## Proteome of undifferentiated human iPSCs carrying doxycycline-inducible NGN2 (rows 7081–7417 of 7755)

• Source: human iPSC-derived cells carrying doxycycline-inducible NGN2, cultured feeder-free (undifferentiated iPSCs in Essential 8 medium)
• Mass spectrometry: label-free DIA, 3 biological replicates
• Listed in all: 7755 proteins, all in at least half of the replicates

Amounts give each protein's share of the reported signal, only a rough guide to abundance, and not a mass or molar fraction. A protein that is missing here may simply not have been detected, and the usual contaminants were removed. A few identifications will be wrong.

Symbol	Name	Share (ppm)	Found in
MMACHC	Cyanocobalamin reductase / alkylcobalamin dealkylase	2.4	3/3
FGD1	FYVE, RhoGEF and PH domain-containing protein 1	2.4	3/3
C5orf24	UPF0461 protein C5orf24	2.4	3/3
CRYBG3	Very large A-kinase anchor protein	2.4	3/3
CASKIN1	Caskin-1	2.4	3/3
CLDND1	Claudin domain-containing protein 1	2.4	2/3
PLCB4	1-phosphatidylinositol 4,5-bisphosphate phosphodiesterase beta-4	2.4	3/3
GNG5	Guanine nucleotide-binding protein G(I)/G(S)/G(O) subunit gamma-5	2.4	3/3
DIP2A	Disco-interacting protein 2 homolog A	2.4	3/3
PPP1R14A	Protein phosphatase 1 regulatory subunit 14A	2.4	3/3
PFKFB3	6-phosphofructo-2-kinase/fructose-2,6-bisphosphatase 3	2.4	3/3
MKNK2	MAP kinase-interacting serine/threonine-protein kinase 2	2.4	3/3
TMUB2	Transmembrane and ubiquitin-like domain-containing protein 2	2.3	3/3
JUND	Transcription factor JunD	2.3	3/3
PCDHGA10	Protocadherin gamma-A10	2.3	2/3
PDSS1	All trans-polyprenyl-diphosphate synthase PDSS1	2.3	3/3
ARHGAP39	Rho GTPase-activating protein 39	2.3	3/3
GRIA4	Glutamate receptor 4	2.3	3/3
E2F6	Transcription factor E2F6	2.3	2/3
ADARB1	Double-stranded RNA-specific editase 1	2.3	2/3
ZFTRAF1	Zinc finger TRAF-type-containing protein 1	2.3	3/3
ADCK1	AarF domain-containing protein kinase 1	2.3	3/3
DPY19L1	Protein C-mannosyl-transferase DPY19L1	2.3	2/3
SMAD5	Mothers against decapentaplegic homolog 5	2.3	3/3
DCUN1D4	DCN1-like protein 4	2.3	3/3
VGLL4	Transcription cofactor vestigial-like protein 4	2.3	3/3
PLEKHA2	Pleckstrin homology domain-containing family A member 2	2.3	3/3
OTUD5	OTU domain-containing protein 5	2.3	2/3
SNX14	Sorting nexin-14	2.3	3/3
AMIGO3	Amphoterin-induced protein 3	2.3	3/3
WHR1	Winged helix repair factor 1	2.3	3/3
TMEM263	Transmembrane protein 263	2.3	3/3
FANCE	Fanconi anemia group E protein	2.3	3/3
MYLK	Myosin light chain kinase, smooth muscle	2.3	3/3
ZNF93	Zinc finger protein 93	2.3	3/3
ZFAND2B	AN1-type zinc finger protein 2B	2.3	2/3
PALB2	Partner and localizer of BRCA2	2.3	3/3
PCDHGB5	Protocadherin gamma-B5	2.3	3/3
ZNF627	Zinc finger protein 627	2.3	3/3
NIBAN1	Protein Niban 1	2.3	3/3
TICRR	Treslin	2.3	3/3
FAM3A	Protein FAM3A	2.3	3/3
SNX13	Sorting nexin-13	2.3	3/3
STK10	Serine/threonine-protein kinase 10	2.2	3/3
CELSR3	Cadherin EGF LAG seven-pass G-type receptor 3	2.2	3/3
ITPKB	Inositol-trisphosphate 3-kinase B	2.2	3/3
SLC22A23	Solute carrier family 22 member 23	2.2	3/3
ZFAND3	AN1-type zinc finger protein 3	2.2	3/3
BLOC1S4	Biogenesis of lysosome-related organelles complex 1 subunit 4	2.2	2/3
DOP1A	Protein DOP1A	2.2	3/3
RAB32	Ras-related protein Rab-32	2.2	2/3
ADGRL1	Adhesion G protein-coupled receptor L1	2.2	3/3
ALDH1A3	Retinaldehyde dehydrogenase 3	2.2	2/3
CDK10	Cyclin-dependent kinase 10	2.2	3/3
CLK4	Dual specificity protein kinase CLK4	2.2	3/3
TRMT10A	tRNA methyltransferase 10 homolog A	2.2	3/3
IGDCC3	Immunoglobulin superfamily DCC subclass member 3	2.2	3/3
THAP12	52 kDa repressor of the inhibitor of the protein kinase	2.2	3/3
CLYBL	Citramalyl-CoA lyase, mitochondrial	2.2	3/3
TANC1	Protein TANC1	2.2	3/3
URGCP	Up-regulator of cell proliferation	2.2	3/3
SEL1L3	Protein sel-1 homolog 3	2.2	2/3
TIGD2	Tigger transposable element-derived protein 2	2.2	3/3
INTS15	Integrator complex subunit 15	2.2	3/3
MYO9A	Unconventional myosin-IXa	2.2	3/3
SOX15	Transcription factor SOX-15	2.2	2/3
GPRIN1	G protein-regulated inducer of neurite outgrowth 1	2.2	3/3
DENND2A	DENN domain-containing protein 2A	2.2	3/3
CYLD	Ubiquitin carboxyl-terminal hydrolase CYLD	2.2	3/3
RIPOR1	Rho family-interacting cell polarization regulator 1	2.2	3/3
TAP2	Antigen peptide transporter 2	2.2	3/3
LARGE2	Xylosyl- and glucuronyltransferase LARGE2	2.2	2/3
DIAPH2	Protein diaphanous homolog 2	2.2	3/3
VPS37B	Vacuolar protein sorting-associated protein 37B	2.2	3/3
CINP	Cyclin-dependent kinase 2-interacting protein	2.2	3/3
ZNF3	Zinc finger protein 3	2.2	3/3
UBXN8	UBX domain-containing protein 8	2.2	3/3
CLASRP	CLK4-associating serine/arginine rich protein	2.2	3/3
TIMM22	Mitochondrial import inner membrane translocase subunit Tim22	2.2	3/3
TMEM39A	Transmembrane protein 39A	2.2	3/3
PKNOX1	Homeobox protein PKNOX1	2.2	3/3
SULF2	Extracellular sulfatase Sulf-2	2.2	3/3
SLC1A4	Neutral amino acid transporter A	2.2	3/3
SLC23A2	Solute carrier family 23 member 2	2.1	3/3
MRTFB	Myocardin-related transcription factor B	2.1	3/3
H2AC4/H2AC25/H2AC6	Histone H2A type 1-B/E	2.1	3/3
CAPN15	Calpain-15	2.1	3/3
LETMD1	LETM1 domain-containing protein 1	2.1	3/3
ZNF302	Zinc finger protein 302	2.1	3/3
PHF1	PHD finger protein 1	2.1	3/3
PLEKHA7	Pleckstrin homology domain-containing family A member 7	2.1	3/3
CRTC2	CREB-regulated transcription coactivator 2	2.1	3/3
NANP	N-acylneuraminate-9-phosphatase	2.1	3/3
PHLDA1	Pleckstrin homology-like domain family A member 1	2.1	3/3
C6orf136	Uncharacterized protein C6orf136	2.1	3/3
RAD54B	DNA repair and recombination protein RAD54B	2.1	3/3
UXT	Protein UXT	2.1	3/3
ABAT	4-aminobutyrate aminotransferase, mitochondrial	2.1	3/3
TMEFF1	Tomoregulin-1	2.1	3/3
CNKSR2	Connector enhancer of kinase suppressor of ras 2	2.1	3/3
DXO	Decapping and exoribonuclease protein	2.1	3/3
PCDHGC4	Protocadherin gamma-C4	2.1	3/3
ZFP91	E3 ubiquitin-protein ligase ZFP91	2.1	3/3
HEMK2	Methyltransferase HEMK2	2.1	3/3
AKAP11	A-kinase anchor protein 11	2.1	3/3
SHKBP1	SH3KBP1-binding protein 1	2.1	3/3
SPR	Sepiapterin reductase	2.1	2/3
MLLT11	Protein AF1q	2.1	3/3
HELB	DNA helicase B	2.1	3/3
TMTC4	Protein O-mannosyl-transferase TMTC4	2.1	3/3
NFATC3	Nuclear factor of activated T-cells, cytoplasmic 3	2.1	3/3
GARRE1	Granule associated Rac and RHOG effector protein 1	2.1	3/3
NFKBIL1	NF-kappa-B inhibitor-like protein 1	2.1	3/3
ATP5IF1	ATPase inhibitor, mitochondrial	2.1	3/3
CBLB	E3 ubiquitin-protein ligase CBL-B	2.1	3/3
C15orf39	Uncharacterized protein C15orf39	2.1	3/3
HS6ST2	Heparan-sulfate 6-O-sulfotransferase 2	2.1	3/3
ADGRL3	Adhesion G protein-coupled receptor L3	2.1	3/3
TSHZ3	Teashirt homolog 3	2.1	3/3
TCEAL5	Transcription elongation factor A protein-like 5	2.1	3/3
HECTD4	Probable E3 ubiquitin-protein ligase HECTD4	2.1	3/3
LTO1	Protein LTO1 homolog	2.1	3/3
MAN2C1	Alpha-mannosidase 2C1	2.1	3/3
PNKD	Probable thioesterase PNKD	2.1	3/3
PKP1	Plakophilin-1	2.1	2/3
SLC39A7	Zinc transporter SLC39A7	2.1	3/3
SLFN5	Schlafen family member 5	2.1	2/3
KIF16B	Kinesin-like protein KIF16B	2	3/3
MAP3K21	Mitogen-activated protein kinase kinase kinase 21	2	3/3
EBF3	Transcription factor COE3	2	3/3
CDK5RAP2	CDK5 regulatory subunit-associated protein 2	2	3/3
DGKA	Diacylglycerol kinase alpha	2	3/3
KIAA1958	Uncharacterized protein KIAA1958	2	3/3
APEX2	DNA-(apurinic or apyrimidinic site) endonuclease 2	2	2/3
CDT1	DNA replication factor Cdt1	2	3/3
MYSM1	Deubiquitinase MYSM1	2	3/3
MARF1	Meiosis regulator and mRNA stability factor 1	2	3/3
B3GNT2	N-acetyllactosaminide beta-1,3-N-acetylglucosaminyltransferase 2	2	3/3
ITPKC	Inositol-trisphosphate 3-kinase C	2	2/3
SDHAF4	Succinate dehydrogenase assembly factor 4, mitochondrial	2	3/3
RAB42	Ras-related protein Rab-42	2	3/3
PPP1R1A	Protein phosphatase 1 regulatory subunit 1A	2	3/3
PAN3	PAN2-PAN3 deadenylation complex subunit PAN3	2	3/3
SH3KBP1	SH3 domain-containing kinase-binding protein 1	2	2/3
DDHD1	Phospholipase DDHD1	2	2/3
PLCG2	1-phosphatidylinositol 4,5-bisphosphate phosphodiesterase gamma-2	2	3/3
SOAT1	Sterol O-acyltransferase 1	2	3/3
CCDC186	Coiled-coil domain-containing protein 186	2	3/3
SCRN3	Secernin-3	2	3/3
MIGA2	Mitoguardin 2	2	3/3
CABLES2	CDK5 and ABL1 enzyme substrate 2	2	3/3
TOR2A	Torsin-2A	2	3/3
HCN4	Potassium/sodium hyperpolarization-activated cyclic nucleotide-gated channel 4	2	3/3
SP2	Transcription factor Sp2	2	3/3
UBL3	Ubiquitin-like protein 3	2	3/3
PIGH	Phosphatidylinositol N-acetylglucosaminyltransferase subunit H	2	3/3
CLMP	CXADR-like membrane protein	2	3/3
GPBP1	Vasculin	2	3/3
CHST11	Carbohydrate sulfotransferase 11	2	3/3
SH3PXD2A	SH3 and PX domain-containing protein 2A	2	3/3
MGMT	Methylated-DNA--protein-cysteine methyltransferase	2	2/3
CTSK	Cathepsin K	2	3/3
BTBD9	BTB/POZ domain-containing protein 9	2	3/3
AREL1	Apoptosis-resistant E3 ubiquitin protein ligase 1	2	3/3
REEP2	Receptor expression-enhancing protein 2	2	3/3
ZNF770	Zinc finger protein 770	2	3/3
FAM110B	Protein FAM110B	2	3/3
CDK8	Cyclin-dependent kinase 8	2	3/3
EPB41L1	Band 4.1-like protein 1	2	3/3
RNF169	E3 ubiquitin-protein ligase RNF169	2	3/3
TRIM37	E3 ubiquitin-protein ligase TRIM37	2	3/3
RNF146	E3 ubiquitin-protein ligase RNF146	2	3/3
PTP4A1	Protein tyrosine phosphatase type IVA 1	2	3/3
CEP57	Centrosomal protein of 57 kDa	2	3/3
RHBDF1	Inactive rhomboid protein 1	2	3/3
GPATCH11	G patch domain-containing protein 11	2	3/3
MCFD2	Multiple coagulation factor deficiency protein 2	2	3/3
SCG3	Secretogranin-3	1.9	2/3
DENND1A	DENN domain-containing protein 1A	1.9	3/3
FHIT	Bis(5'-adenosyl)-triphosphatase	1.9	3/3
SUCO	SUN domain-containing ossification factor	1.9	3/3
CAMKK2	Calcium/calmodulin-dependent protein kinase kinase 2	1.9	3/3
PIGX	GPI alpha-1,4-mannosyltransferase I, stabilizing subunit	1.9	3/3
PLEKHJ1	Pleckstrin homology domain-containing family J member 1	1.9	3/3
SNX19	Sorting nexin-19	1.9	2/3
ANKRD27	Ankyrin repeat domain-containing protein 27	1.9	3/3
BCAR3	Breast cancer anti-estrogen resistance protein 3	1.9	3/3
POMT1	Protein O-mannosyl-transferase 1	1.9	3/3
ACADS	Short-chain specific acyl-CoA dehydrogenase, mitochondrial	1.9	3/3
RPS6KA5	Ribosomal protein S6 kinase alpha-5	1.9	3/3
FBXW8	F-box/WD repeat-containing protein 8	1.9	3/3
SETD1B	Histone-lysine N-methyltransferase SETD1B	1.9	3/3
PCSK9	Proprotein convertase subtilisin/kexin type 9	1.9	2/3
ZNF134	Zinc finger protein 134	1.9	3/3
TRO	Trophinin	1.9	3/3
ADCY9	Adenylate cyclase type 9	1.9	3/3
RBKS	Ribokinase	1.9	2/3
TSC22D4	TSC22 domain family protein 4	1.9	3/3
NHSL2	NHS-like protein 2	1.9	3/3
WWP1	NEDD4-like E3 ubiquitin-protein ligase WWP1	1.9	3/3
DGCR2	Integral membrane protein DGCR2/IDD	1.9	3/3
WDR83	WD repeat domain-containing protein 83	1.9	3/3
CARD10	Caspase recruitment domain-containing protein 10	1.9	3/3
RTN4R	Reticulon-4 receptor	1.9	2/3
PTPRU	Receptor-type tyrosine-protein phosphatase U	1.9	2/3
UVRAG	UV radiation resistance-associated gene protein	1.9	3/3
CCNF	Cyclin-F	1.9	3/3
AMOTL1	Angiomotin-like protein 1	1.9	3/3
MED26	Mediator of RNA polymerase II transcription subunit 26	1.9	3/3
PITPNM2	Membrane-associated phosphatidylinositol transfer protein 2	1.9	3/3
CALB2	Calretinin	1.9	3/3
DPP4	Dipeptidyl peptidase 4	1.9	3/3
SLC6A15	Sodium-dependent neutral amino acid transporter B(0)AT2	1.9	3/3
CLMN	Calmin	1.9	3/3
USP30	Ubiquitin carboxyl-terminal hydrolase 30	1.9	3/3
PRNP	Major prion protein	1.8	3/3
ARHGEF10L	Rho guanine nucleotide exchange factor 10-like protein	1.8	3/3
MSRB2	Methionine-R-sulfoxide reductase B2, mitochondrial	1.8	2/3
RNF168	E3 ubiquitin-protein ligase RNF168	1.8	3/3
UIMC1	BRCA1-A complex subunit RAP80	1.8	3/3
KCTD9	BTB/POZ domain-containing protein KCTD9	1.8	3/3
SYN2	Synapsin-2	1.8	3/3
CASP9	Caspase-9	1.8	2/3
ABCC5	ATP-binding cassette sub-family C member 5	1.8	3/3
NLGN1	Neuroligin-1	1.8	2/3
RCBTB2	RCC1 and BTB domain-containing protein 2	1.8	3/3
FAM221A	Protein FAM221A	1.8	3/3
LCP1	Plastin-2	1.8	3/3
IGSF21	Immunoglobulin superfamily member 21	1.8	3/3
CCDC28B	Coiled-coil domain-containing protein 28B	1.8	3/3
CLCN5	H(+)/Cl(-) exchange transporter 5	1.8	3/3
RAB40C	Ras-related protein Rab-40C	1.8	2/3
OPTN	Optineurin	1.8	3/3
KLHDC2	Kelch domain-containing protein 2	1.8	3/3
SIPA1	Signal-induced proliferation-associated protein 1	1.8	3/3
PLXNA3	Plexin-A3	1.8	3/3
PCDHA11	Protocadherin alpha-11	1.8	3/3
NR3C1	Glucocorticoid receptor	1.8	3/3
PXMP4	Peroxisomal membrane protein 4	1.8	3/3
CDH6	Cadherin-6	1.8	3/3
PJA2	E3 ubiquitin-protein ligase Praja-2	1.8	3/3
ASAP2	Arf-GAP with SH3 domain, ANK repeat and PH domain-containing protein 2	1.8	3/3
PPP1R37	Protein phosphatase 1 regulatory subunit 37	1.8	3/3
SLC25A44	Solute carrier family 25 member 44	1.8	2/3
HAPLN3	Hyaluronan and proteoglycan link protein 3	1.8	3/3
TANK	TRAF family member-associated NF-kappa-B activator	1.8	3/3
FIS1	Mitochondrial fission 1 protein	1.8	3/3
AASDH	Beta-alanine-activating enzyme	1.8	2/3
LIMK2	LIM domain kinase 2	1.8	2/3
MPV17	Mitochondrial inner membrane protein Mpv17	1.8	2/3
DNAJB2	DnaJ homolog subfamily B member 2	1.8	3/3
CORO1A	Coronin-1A	1.8	2/3
TRAPPC2/TRAPPC2B	Trafficking protein particle complex subunit 2	1.7	3/3
PLEKHO1	Pleckstrin homology domain-containing family O member 1	1.7	2/3
ULBP3	UL16-binding protein 3	1.7	3/3
PLCD3	1-phosphatidylinositol 4,5-bisphosphate phosphodiesterase delta-3	1.7	3/3
ATP9A	Probable phospholipid-transporting ATPase IIA	1.7	3/3
DRAM2	DNA damage-regulated autophagy modulator protein 2	1.7	2/3
PATJ	InaD-like protein	1.7	3/3
TAOK3	Serine/threonine-protein kinase TAO3	1.7	3/3
USP42	Ubiquitin carboxyl-terminal hydrolase 42	1.7	3/3
SENP7	Sentrin-specific protease 7	1.7	3/3
RAB3A	Ras-related protein Rab-3A	1.7	3/3
CASZ1	Zinc finger protein castor homolog 1	1.7	2/3
ASPHD2	Aspartate beta-hydroxylase domain-containing protein 2	1.7	2/3
FGFR1OP2	FGFR1 oncogene partner 2	1.7	3/3
PLEKHH3	Pleckstrin homology domain-containing family H member 3	1.7	2/3
CPAP	Centrosomal P4.1-associated protein	1.7	3/3
GALNT16	Polypeptide N-acetylgalactosaminyltransferase 16	1.7	3/3
EDNRB	Endothelin receptor type B	1.7	2/3
NUDT19	Acyl-coenzyme A diphosphatase NUDT19	1.7	3/3
KDM4C	Lysine-specific demethylase 4C	1.7	3/3
PTPN6	Tyrosine-protein phosphatase non-receptor type 6	1.7	3/3
ZCCHC9	Zinc finger CCHC domain-containing protein 9	1.7	3/3
DCHS1	Protocadherin-16	1.7	2/3
RNF170	E3 ubiquitin-protein ligase RNF170	1.7	3/3
ZKSCAN4	Zinc finger protein with KRAB and SCAN domains 4	1.7	3/3
CNST	Consortin	1.7	3/3
TBC1D8	TBC1 domain family member 8	1.7	3/3
ZNF317	Zinc finger protein 317	1.7	3/3
ZNF335	Zinc finger protein 335	1.7	3/3
RAB33B	Ras-related protein Rab-33B	1.7	3/3
DGKE	Diacylglycerol kinase epsilon	1.7	2/3
SLC25A14	Brain mitochondrial carrier protein 1	1.7	2/3
NSRP1	Nuclear speckle splicing regulatory protein 1	1.7	3/3
SEC22A	Vesicle-trafficking protein SEC22a	1.7	3/3
TMEM87B	Transmembrane protein 87B	1.7	2/3
SHC3	SHC-transforming protein 3	1.7	2/3
DMTF1	Cyclin-D-binding Myb-like transcription factor 1	1.7	2/3
CPS1	Carbamoyl-phosphate synthase [ammonia], mitochondrial	1.7	3/3
ZC3HAV1L	Zinc finger CCCH-type antiviral protein 1-like	1.7	3/3
COL14A1	Collagen alpha-1(XIV) chain	1.7	2/3
BBS2	BBSome complex member BBS2	1.7	3/3
PCBP4	Poly(rC)-binding protein 4	1.6	2/3
ANKRD16	Ankyrin repeat domain-containing protein 16	1.6	3/3
ARMCX4	Armadillo repeat-containing X-linked protein 4	1.6	3/3
KLHL22	Kelch-like protein 22	1.6	3/3
SIAE	Sialate O-acetylesterase	1.6	3/3
HOMEZ	Homeobox and leucine zipper protein Homez	1.6	3/3
NHERF2	Na(+)/H(+) exchange regulatory cofactor NHE-RF2	1.6	3/3
PPP1R12B	Protein phosphatase 1 regulatory subunit 12B	1.6	3/3
PCED1B	PC-esterase domain-containing protein 1B	1.6	3/3
STMN3	Stathmin-3	1.6	2/3
LRP5	Low-density lipoprotein receptor-related protein 5	1.6	2/3
P4HTM	Transmembrane prolyl 4-hydroxylase	1.6	3/3
GPR108	Protein GPR108	1.6	3/3
TMEM102	Transmembrane protein 102	1.6	2/3
SERPINI1	Neuroserpin	1.6	3/3
ICE1	Little elongation complex subunit 1	1.6	3/3
RHBDD2	Rhomboid domain-containing protein 2	1.6	3/3
CASP8AP2	CASP8-associated protein 2	1.6	3/3
SNX29	Sorting nexin-29	1.6	3/3
ABCC10	ATP-binding cassette sub-family C member 10	1.6	2/3
CPEB4	Cytoplasmic polyadenylation element-binding protein 4	1.6	3/3
ZNF264	Zinc finger protein 264	1.6	3/3
MROH1	Maestro heat-like repeat-containing protein family member 1	1.6	3/3
EFNB2	Ephrin-B2	1.6	3/3
CCM2	Cerebral cavernous malformations 2 protein	1.6	3/3
GSDME	Gasdermin-E	1.6	3/3
SNX16	Sorting nexin-16	1.6	3/3
ROBO2	Roundabout homolog 2	1.5	3/3
ZC3H3	Zinc finger CCCH domain-containing protein 3	1.5	3/3
AAGAB	Alpha- and gamma-adaptin-binding protein p34	1.5	3/3
STK32C	Serine/threonine-protein kinase 32C	1.5	3/3
AFTPH	Aftiphilin	1.5	3/3
JAG1	Protein jagged-1	1.5	3/3
NCKAP5L	Nck-associated protein 5-like	1.5	3/3
MTMR8	Phosphatidylinositol-3,5-bisphosphate 3-phosphatase MTMR8	1.5	3/3
ZNF460	Zinc finger protein 460	1.5	3/3
FAM118A	Protein FAM118A	1.5	3/3
TMEM41A	Transmembrane protein 41A	1.5	2/3
MARK4	MAP/microtubule affinity-regulating kinase 4	1.5	3/3
LPIN1	Phosphatidate phosphatase LPIN1	1.5	2/3
KLHL26	Kelch-like protein 26	1.5	2/3
GLI3	Transcriptional activator GLI3	1.5	3/3
ALDH1A2	Retinal dehydrogenase 2	1.5	3/3
HASPIN	Serine/threonine-protein kinase haspin	1.5	3/3